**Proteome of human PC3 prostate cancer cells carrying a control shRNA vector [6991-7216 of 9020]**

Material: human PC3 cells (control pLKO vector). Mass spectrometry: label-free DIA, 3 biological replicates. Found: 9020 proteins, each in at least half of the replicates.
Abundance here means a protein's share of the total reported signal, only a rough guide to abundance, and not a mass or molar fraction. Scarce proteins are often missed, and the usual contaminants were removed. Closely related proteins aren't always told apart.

* FSTL3 (Follistatin-related protein 3): 5.7 ppm
* SLC9A7 (Sodium/hydrogen exchanger 7): 5.7 ppm
* ATF6 (Cyclic AMP-dependent transcription factor ATF-6 alpha): 5.7 ppm
* CREB3L1 (Cyclic AMP-responsive element-binding protein 3-like protein 1): 5.7 ppm
* SPDL1 (Protein Spindly): 5.7 ppm
* WNT7A (Protein Wnt-7a): 5.7 ppm
* CMPK2 (UMP-CMP kinase 2, mitochondrial): 5.7 ppm
* RB1CC1 (RB1-inducible coiled-coil protein 1): 5.7 ppm
* FAM210B (Protein FAM210B, mitochondrial): 5.7 ppm
* OMA1 (Metalloendopeptidase OMA1, mitochondrial): 5.7 ppm
* SP3 (Transcription factor Sp3): 5.7 ppm
* EIF4EBP2 (Eukaryotic translation initiation factor 4E-binding protein 2): 5.7 ppm
* FHIP2B (FHF complex subunit HOOK-interacting protein 2B): 5.7 ppm
* C18orf21 (UPF0711 protein C18orf21): 5.7 ppm
* MACO1 (Macoilin): 5.6 ppm
* LTBP3 (Latent-transforming growth factor beta-binding protein 3): 5.6 ppm
* ANKRD49 (Ankyrin repeat domain-containing protein 49): 5.6 ppm
* ORAI1 (Calcium release-activated calcium channel protein 1): 5.6 ppm
* IDUA (Alpha-L-iduronidase): 5.6 ppm
* FYN (Tyrosine-protein kinase Fyn): 5.6 ppm
* ULBP3 (UL16-binding protein 3): 5.6 ppm
* RILP (Rab-interacting lysosomal protein): 5.6 ppm
* SYTL1 (Synaptotagmin-like protein 1): 5.6 ppm
* PEX2 (Peroxisome biogenesis factor 2): 5.6 ppm
* FCSK (L-fucose kinase): 5.6 ppm
* ZBTB40 (Zinc finger and BTB domain-containing protein 40): 5.6 ppm
* SCIN (Scinderin): 5.6 ppm
* MIEF1 (Mitochondrial dynamics protein MIEF1): 5.6 ppm
* MYO5B (Unconventional myosin-Vb): 5.6 ppm
* RNF220 (E3 ubiquitin-protein ligase RNF220): 5.6 ppm
* TIMELESS (Protein timeless homolog): 5.6 ppm
* ABHD17C (Alpha/beta hydrolase domain-containing protein 17C): 5.6 ppm
* ZEB1 (Zinc finger E-box-binding homeobox 1): 5.6 ppm
* AMOTL2 (Angiomotin-like protein 2): 5.6 ppm
* CEBPZOS (Protein CEBPZOS): 5.6 ppm
* SESTD1 (SEC14 domain and spectrin repeat-containing protein 1): 5.6 ppm
* DGKQ (Diacylglycerol kinase theta): 5.6 ppm
* RNF41 (E3 ubiquitin-protein ligase NRDP1): 5.5 ppm
* MBTPS1 (Membrane-bound transcription factor site-1 protease): 5.5 ppm
* PCMTD1 (Protein-L-isoaspartate O-methyltransferase domain-containing protein 1): 5.5 ppm
* ZMIZ2 (Zinc finger MIZ domain-containing protein 2): 5.5 ppm
* OPA3 (Optic atrophy 3 protein): 5.5 ppm, seen in 2 of 3
* EPHA4 (Ephrin type-A receptor 4): 5.5 ppm
* FZR1 (Fizzy-related protein homolog): 5.5 ppm
* CEP350 (Centrosome-associated protein 350): 5.5 ppm
* JADE3 (Protein Jade-3): 5.5 ppm
* HMBOX1 (Homeobox-containing protein 1): 5.5 ppm
* CYBRD1 (Plasma membrane ascorbate-dependent reductase CYBRD1): 5.5 ppm
* PIMREG (Protein PIMREG): 5.5 ppm
* GEMIN8 (Gem-associated protein 8): 5.5 ppm
* DTWD2 (tRNA-uridine aminocarboxypropyltransferase 2): 5.5 ppm
* TVP23C/TVP23B (Golgi apparatus membrane protein TVP23 homolog C): 5.5 ppm
* PEX11A (Peroxisomal membrane protein 11A): 5.5 ppm
* SIRT7 (NAD-dependent protein deacetylase sirtuin-7): 5.5 ppm
* EOLA1/EOLA2 (Protein EOLA1): 5.5 ppm
* IFNGR1 (Interferon gamma receptor 1): 5.5 ppm
* TPCN1 (Two pore channel protein 1): 5.5 ppm
* PTPN21 (Tyrosine-protein phosphatase non-receptor type 21): 5.5 ppm
* ATXN7L1 (Ataxin-7-like protein 1): 5.5 ppm, seen in 2 of 3
* NCOA6 (Nuclear receptor coactivator 6): 5.5 ppm
* TMEM219 (Insulin-like growth factor-binding protein 3 receptor): 5.5 ppm
* PRMT6 (Protein arginine N-methyltransferase 6): 5.5 ppm
* SLC25A43 (Solute carrier family 25 member 43): 5.5 ppm
* HSPBAP1 (HSPB1-associated protein 1): 5.5 ppm
* GRB7 (Growth factor receptor-bound protein 7): 5.5 ppm
* ITPKB (Inositol-trisphosphate 3-kinase B): 5.5 ppm
* CACNA2D1 (Voltage-dependent calcium channel subunit alpha-2/delta-1): 5.4 ppm
* SLC9A6 (Sodium/hydrogen exchanger 6): 5.4 ppm
* B3GNT7 (UDP-GlcNAc:betaGal beta-1,3-N-acetylglucosaminyltransferase 7): 5.4 ppm, seen in 2 of 3
* MAST3 (Microtubule-associated serine/threonine-protein kinase 3): 5.4 ppm
* LRP5 (Low-density lipoprotein receptor-related protein 5): 5.4 ppm
* METTL8 (tRNA N(3)-cytidine methyltransferase METTL8, mitochondrial): 5.4 ppm
* ELF2 (ETS-related transcription factor Elf-2): 5.4 ppm
* DUSP11 (RNA/RNP complex-1-interacting phosphatase): 5.4 ppm
* IFT70A (Intraflagellar transport protein 70A): 5.4 ppm
* FAM221A (Protein FAM221A): 5.4 ppm
* MND1 (Meiotic nuclear division protein 1 homolog): 5.4 ppm
* LRP6 (Low-density lipoprotein receptor-related protein 6): 5.4 ppm
* SLC39A6 (Zinc transporter ZIP6): 5.4 ppm
* AREL1 (Apoptosis-resistant E3 ubiquitin protein ligase 1): 5.4 ppm
* MAP2K5 (Dual specificity mitogen-activated protein kinase kinase 5): 5.4 ppm
* KCTD10 (BTB/POZ domain-containing adapter for CUL3-mediated RhoA degradation protein 3): 5.4 ppm
* USP37 (Ubiquitin carboxyl-terminal hydrolase 37): 5.4 ppm
* TRAF4 (TNF receptor-associated factor 4): 5.4 ppm
* HMMR (Hyaluronan mediated motility receptor): 5.4 ppm
* ERO1B (ERO1-like protein beta): 5.4 ppm
* RAD54L2 (Helicase ARIP4): 5.4 ppm
* DCAF15 (DDB1- and CUL4-associated factor 15): 5.4 ppm
* TMEM260 (Protein O-mannosyl-transferase TMEM260): 5.4 ppm
* MAP3K3 (Mitogen-activated protein kinase kinase kinase 3): 5.4 ppm
* PKP4 (Plakophilin-4): 5.4 ppm
* KLF16 (Krueppel-like factor 16): 5.4 ppm
* SLC25A44 (Solute carrier family 25 member 44): 5.4 ppm
* NHEJ1 (Non-homologous end-joining factor 1): 5.4 ppm
* LNX2 (Ligand of Numb protein X 2): 5.4 ppm
* ZNF414 (Zinc finger protein 414): 5.4 ppm
* CPPED1 (Serine/threonine-protein phosphatase CPPED1): 5.4 ppm
* PDCD7 (Programmed cell death protein 7): 5.4 ppm
* RELN (Reelin): 5.3 ppm
* CD40 (Tumor necrosis factor receptor superfamily member 5): 5.3 ppm
* GRK6 (G protein-coupled receptor kinase 6): 5.3 ppm
* AGTPBP1 (Cytosolic carboxypeptidase 1): 5.3 ppm
* COX6A1 (Cytochrome c oxidase subunit 6A1, mitochondrial): 5.3 ppm
* TNFAIP8 (Tumor necrosis factor alpha-induced protein 8): 5.3 ppm
* TNKS2 (Poly [ADP-ribose] polymerase tankyrase-2): 5.3 ppm, seen in 2 of 3
* DENND1A (DENN domain-containing protein 1A): 5.3 ppm
* SIRT6 (NAD-dependent protein deacylase sirtuin-6): 5.3 ppm
* IFNAR1 (Interferon alpha/beta receptor 1): 5.3 ppm
* NHSL1 (NHS-like protein 1): 5.3 ppm
* FAM131B (Protein FAM131B): 5.3 ppm
* TARS3 (Threonine--tRNA ligase 2, cytoplasmic): 5.3 ppm
* PDK2 ([Pyruvate dehydrogenase (acetyl-transferring)] kinase isozyme 2, mitochondrial): 5.3 ppm
* RLIM (E3 ubiquitin-protein ligase RLIM): 5.3 ppm
* KCTD6 (BTB/POZ domain-containing protein KCTD6): 5.3 ppm
* ZSCAN21 (Zinc finger and SCAN domain-containing protein 21): 5.3 ppm
* WWP2 (NEDD4-like E3 ubiquitin-protein ligase WWP2): 5.3 ppm
* KRT20 (Keratin, type I cytoskeletal 20): 5.3 ppm
* EPHX4 (Epoxide hydrolase 4): 5.3 ppm
* SAP30L (Histone deacetylase complex subunit SAP30L): 5.3 ppm
* TXNL4B (Thioredoxin-like protein 4B): 5.3 ppm
* WDR76 (WD repeat-containing protein 76): 5.3 ppm
* CPE (Carboxypeptidase E): 5.3 ppm
* IFT57 (Intraflagellar transport protein 57 homolog): 5.3 ppm
* TEAD1 (Transcriptional enhancer factor TEF-1): 5.3 ppm
* MREG (Melanoregulin): 5.3 ppm
* WHR1 (Winged helix repair factor 1): 5.2 ppm
* CILK1 (Serine/threonine-protein kinase ICK): 5.2 ppm
* SRF (Serum response factor): 5.2 ppm, seen in 2 of 3
* PIAS1 (E3 SUMO-protein ligase PIAS1): 5.2 ppm
* SREBF2 (Sterol regulatory element-binding protein 2): 5.2 ppm
* ADCY6 (Adenylate cyclase type 6): 5.2 ppm
* SLC25A32 (Solute carrier family 25 member 32): 5.2 ppm
* PIGM (GPI alpha-1,4-mannosyltransferase I, catalytic subunit): 5.2 ppm
* OCC1 (Overexpressed in colon carcinoma 1 protein): 5.2 ppm
* CDCA5 (Sororin): 5.2 ppm
* CADM2 (Cell adhesion molecule 2): 5.2 ppm
* PCSK1N (ProSAAS): 5.2 ppm
* PTK6 (Protein-tyrosine kinase 6): 5.2 ppm
* PLEKHJ1 (Pleckstrin homology domain-containing family J member 1): 5.2 ppm
* B9D1 (B9 domain-containing protein 1): 5.2 ppm
* LGR5 (Leucine-rich repeat-containing G-protein coupled receptor 5): 5.2 ppm
* RILPL1 (RILP-like protein 1): 5.2 ppm
* ZNF562 (Zinc finger protein 562): 5.2 ppm
* POGK (Pogo transposable element with KRAB domain): 5.2 ppm
* ZBTB21 (Zinc finger and BTB domain-containing protein 21): 5.2 ppm
* RBL2 (Retinoblastoma-like protein 2): 5.2 ppm
* SLC4A8 (Electroneutral sodium bicarbonate exchanger 1): 5.2 ppm
* SARG (Specifically androgen-regulated gene protein): 5.2 ppm
* CCNE1 (G1/S-specific cyclin-E1): 5.2 ppm
* GORASP1 (Golgi reassembly-stacking protein 1): 5.2 ppm
* UBE3D (E3 ubiquitin-protein ligase E3D): 5.2 ppm
* MMAA (Methylmalonic aciduria type A protein, mitochondrial): 5.2 ppm
* STRADA (STE20-related kinase adapter protein alpha): 5.2 ppm
* SENP6 (Sentrin-specific protease 6): 5.2 ppm
* GBX2 (Homeobox protein GBX-2): 5.2 ppm
* ZNF652 (Zinc finger protein 652): 5.2 ppm
* CDCA7L (Cell division cycle-associated 7-like protein): 5.2 ppm
* SH3TC1 (SH3 domain and tetratricopeptide repeat-containing protein 1): 5.2 ppm
* MUS81 (Structure-specific endonuclease subunit MUS81): 5.2 ppm
* MEGF9 (Multiple epidermal growth factor-like domains protein 9): 5.2 ppm
* PLCD4 (1-phosphatidylinositol 4,5-bisphosphate phosphodiesterase delta-4): 5.2 ppm
* PARD6G (Partitioning defective 6 homolog gamma): 5.2 ppm
* SDC4 (Syndecan-4): 5.2 ppm
* GINS4 (DNA replication complex GINS protein SLD5): 5.1 ppm
* SLC25A23 (Mitochondrial adenyl nucleotide antiporter SLC25A23): 5.1 ppm, seen in 2 of 3
* PLEKHN1 (Pleckstrin homology domain-containing family N member 1): 5.1 ppm
* DXO (Decapping and exoribonuclease protein): 5.1 ppm
* CCNC (Cyclin-C): 5.1 ppm
* CIZ1 (Cip1-interacting zinc finger protein): 5.1 ppm
* MLF1 (Myeloid leukemia factor 1): 5.1 ppm, seen in 2 of 3
* ACTR8 (Actin-related protein 8): 5.1 ppm
* BBS5 (BBSome complex member BBS5): 5.1 ppm
* CCDC88C (Protein Daple): 5.1 ppm
* FAM185A (Protein FAM185A): 5.1 ppm
* HACE1 (E3 ubiquitin-protein ligase HACE1): 5.1 ppm
* ANKRD44 (Serine/threonine-protein phosphatase 6 regulatory ankyrin repeat subunit B): 5.1 ppm
* PRAG1 (Inactive tyrosine-protein kinase PRAG1): 5.1 ppm
* FGD1 (FYVE, RhoGEF and PH domain-containing protein 1): 5.1 ppm
* MARCHF6 (E3 ubiquitin-protein ligase MARCHF6): 5.1 ppm
* ADCY3 (Adenylate cyclase type 3): 5.1 ppm
* SWSAP1 (ATPase SWSAP1): 5.1 ppm
* PBLD (Phenazine biosynthesis-like domain-containing protein): 5.1 ppm
* ZNF639 (Zinc finger protein 639): 5.1 ppm
* TMEM9 (Proton-transporting V-type ATPase complex assembly regulator TMEM9): 5.1 ppm
* HAUS1 (HAUS augmin-like complex subunit 1): 5.1 ppm
* LIFR (Leukemia inhibitory factor receptor): 5.1 ppm
* ZBTB14 (Zinc finger and BTB domain-containing protein 14): 5.1 ppm
* ASTE1 (Single-strand DNA endonuclease ASTE1): 5.1 ppm
* TANGO2 (Transport and Golgi organization protein 2 homolog): 5.1 ppm
* TMEM181 (Transmembrane protein 181): 5.1 ppm
* GDPGP1 (GDP-D-glucose phosphorylase 1): 5.1 ppm
* SLC6A8 (Sodium- and chloride-dependent creatine transporter 1): 5.1 ppm
* PRUNE2 (Protein prune homolog 2): 5.1 ppm
* PDE7A (High affinity 3',5'-cyclic-AMP phosphodiesterase 7A): 5.1 ppm
* SPOP (Speckle-type POZ protein): 5 ppm
* SH3PXD2A (SH3 and PX domain-containing protein 2A): 5 ppm
* MEGF8 (Multiple epidermal growth factor-like domains protein 8): 5 ppm
* BLOC1S2 (Biogenesis of lysosome-related organelles complex 1 subunit 2): 5 ppm
* AMIGO2 (Amphoterin-induced protein 2): 5 ppm
* CHN1 (N-chimaerin): 5 ppm
* RNFT1 (E3 ubiquitin-protein ligase RNFT1): 5 ppm
* HERPUD1 (Homocysteine-responsive endoplasmic reticulum-resident ubiquitin-like domain member 1 protein): 5 ppm
* CPM (Carboxypeptidase M): 5 ppm
* SENP8 (Sentrin-specific protease 8): 5 ppm
* KLHL20 (Kelch-like protein 20): 5 ppm
* UBOX5 (RING finger protein 37): 5 ppm
* FARP2 (FERM, ARHGEF and pleckstrin domain-containing protein 2): 5 ppm
* RTKN2 (Rhotekin-2): 5 ppm
* STARD4 (StAR-related lipid transfer protein 4): 5 ppm
* CDCA2 (Cell division cycle-associated protein 2): 5 ppm
* NAB2 (NGFI-A-binding protein 2): 5 ppm
* POMT2 (Protein O-mannosyl-transferase 2): 5 ppm
* DGKZ (Diacylglycerol kinase zeta): 5 ppm
* ASXL2 (Putative Polycomb group protein ASXL2): 5 ppm
* TMOD2 (Tropomodulin-2): 5 ppm
* SLC25A25 (Mitochondrial adenyl nucleotide antiporter SLC25A25): 5 ppm
* PALD1 (Paladin): 5 ppm
* SIPA1L2 (Signal-induced proliferation-associated 1-like protein 2): 5 ppm
* CHAF1A (Chromatin assembly factor 1 subunit A): 5 ppm
* NUDT22 (Uridine diphosphate glucose pyrophosphatase NUDT22): 5 ppm
* MED6 (Mediator of RNA polymerase II transcription subunit 6): 5 ppm
* GAB2 (GRB2-associated-binding protein 2): 5 ppm
* PLIN2 (Perilipin-2): 5 ppm
* MSL3 (MSL complex subunit 3): 5 ppm
* OSBPL7 (Oxysterol-binding protein-related protein 7): 5 ppm
* RNPC3 (RNA-binding region-containing protein 3): 5 ppm